# Epb41l4b – Band 4.1-like protein 4B, Mus musculus

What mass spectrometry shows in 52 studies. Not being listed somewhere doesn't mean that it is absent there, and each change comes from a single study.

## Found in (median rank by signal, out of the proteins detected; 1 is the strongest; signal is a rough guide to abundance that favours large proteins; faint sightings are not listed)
- colon epithelium (Mus musculus with Citrobacter rodentium): #1800 of 6300 (1 study)
- colon epithelial cells: #2500 of 6800 (3 studies, 2300 to 3200)
- thalamus: #3500 of 8800 (1 study)
- hepatoma cells: #3700 of 8600 (1 study)
- small intestine epithelium: #2900 of 4900 (1 study)
- pancreatic cancer organoids: #3000 of 5100 (1 study)
- hypothalamus: #3500 of 6300 (1 study)
- cerebellum: #3700 of 6300 (2 studies, 3300 to 4000)
- liver: #4300 of 8600 (6 studies, 2600 to 6900)
- MIN6 cells: #4300 of 8300 (1 study)
- cerebral cortex: #4100 of 7600 (2 studies, 3800 to 4500)
- distal colon: #3800 of 6000 (1 study)
- colon: #4300 of 7400 (2 studies, 3200 to 5400)
- intestinal epithelial cells: #4300 of 7300 (1 study)
- sciatic nerve: #4200 of 7100 (2 studies, 4200 to 4300)
- jejunum: #4500 of 7600 (2 studies, 3400 to 5500)
- hepatocytes: #4500 of 7700 (2 studies, 4300 to 4600)
- lung: #4200 of 6600 (9 studies, middle half 3300 to 4200)
- ileum: #4100 of 6100 (1 study)
- brain: #5200 of 7900 (2 studies, 3900 to 6400)
- intestine: #5200 of 8000 (1 study)
- pancreatic islets: #5400 of 8500 (2 studies, 5200 to 5700)

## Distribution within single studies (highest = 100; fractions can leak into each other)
- tectum 100, cerebellum 92, striatum 80, septum 73, down to olfactory bulb 46

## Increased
- leukemia with heterozygous mutant IL7R vs control pro/pre-B cells, in sorted CD45-intermediate B220-intermediate IgM-negative pro- and pre-B cell precursors from bone marrow of mice: 1.6-fold (n=3)
- pirfenidone vs vehicle in Nedd4-2 conditional knockout mice, in lungs of adult mice with doxycycline-inducible Nedd4-2 deletion in lung epithelial cells and littermate controls: 1.5-fold (n=8)

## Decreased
- wild-type C. rodentium-attached cells (6 dpi) vs uninfected, in EpCAM+ colonic epithelial cells sorted from distal colon of C57BL/6 mice: 1.3-fold (n=3)
- CRM12 C. rodentium-attached cells (6 dpi) vs uninfected, in EpCAM+ colonic epithelial cells sorted from distal colon of C57BL/6 mice: 1.5-fold (n=3)
- NMDA-induced chemical LTD vs untreated, in primary cortical neurons cultured from E16.5 C57BL/6 mouse embryos: 1.7-fold (n=4)
- CYLD-deficient vs wild-type, day 4 of reprogramming, in mouse embryonic fibroblasts and early iPSC colonies during reprogramming with Yamanaka factors: quantified only in WT day 4 (n=3)
- CCl4 vs olive oil control, in liver of male C57BL/6 mice: 1.4-fold (n=3)
- hepatocyte Tsc1 knockout with RagA GTP vs wild type, in livers of adult female mice after 24 h fasting: 1.7-fold (n=4)
- Nedd4-2 conditional knockout vs control, both on vehicle food, in lungs of adult mice with doxycycline-inducible Nedd4-2 deletion in lung epithelial cells and littermate controls: 1.6-fold (n=8)
- bleomycin-induced fibrosis at day 28 vs healthy day 0, in lung tissue of mice: 2.1-fold (n=4)
- bleomycin vs saline, in Vcan heterozygous mice, in lung tissue of mice: 6.6-fold (n=3)
- Ndufs4 knockout vs non-targeting control, in allograft tumors of mouse melanoma cells grown in C57BL/6 mice: 1.4-fold (n=4)
- imiquimod with vehicle gel vs vehicle gel only, in back skin of adult mice: 4-fold (n=6)
- cold (5 °C) vs thermoneutral (30 °C), 3 weeks, in subcutaneous white adipose tissue of male C57BL/6J mice: 1.8-fold (n=5)

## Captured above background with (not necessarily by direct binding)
- PSD95 turboID vs cytosolic turboID, in streptavidin pull-downs of biotinylated proteins from mouse cortical neurons: 4.6-fold (n=2)
- PSD95 turboID vs no turboID, in streptavidin pull-downs of biotinylated proteins from mouse cortical neurons: quantified only in PSD95 turboID (n=2)
- PSD95 intrabody-TurboID vs control TurboID, wild-type mice, 1 month, in biotinylated proteins captured from hippocampal CA1 pyramidal neurons of mice: 6.3-fold (n=4)
- PSD95 intrabody-TurboID vs control TurboID, AppNL-G-F mice, 1 month, in biotinylated proteins captured from hippocampal CA1 pyramidal neurons of mice: 7-fold (n=4)
- PSD95 intrabody-TurboID vs control TurboID, wild-type mice, 6 months, in biotinylated proteins captured from hippocampal CA1 pyramidal neurons of mice: 6.2-fold (n=4)
- PSD95 intrabody-TurboID vs control TurboID, AppNL-G-F mice, 6 months, in biotinylated proteins captured from hippocampal CA1 pyramidal neurons of mice: 5.8-fold (n=4); this study has 3 more such comparisons
- PSD-targeted TurboID vs no TurboID, in streptavidin pull-downs from somatosensory cortex of Tlx3-Cre mice (layer 5 IT neurons): quantified only in Tlx3 PSD (n=2)
- PSD-targeted TurboID vs cytoplasmic TurboID, in streptavidin pull-downs from somatosensory cortex of Tlx3-Cre mice (layer 5 IT neurons): 3.7-fold (n=3)
- PSD-targeted TurboID vs cytoplasmic TurboID, in streptavidin pull-downs from somatosensory cortex of Sim1-Cre mice (layer 5 PT neurons): 2.2-fold (n=3)

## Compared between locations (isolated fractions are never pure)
- lung vs liver, ZT7, in Mus musculus nuclear extract: 2.5-fold higher (n=3)
- lung vs liver, ZT10, in Mus musculus nuclear extract: 3.9-fold higher (n=3)